== Methyl oleate ==

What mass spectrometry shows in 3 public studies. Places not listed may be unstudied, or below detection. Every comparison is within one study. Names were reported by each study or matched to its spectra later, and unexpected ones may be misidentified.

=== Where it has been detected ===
- feces (Homo sapiens with microbial community) | 1 study
- blood plasma (Rattus norvegicus) | 1 study
- anther (Zea mays) | 1 study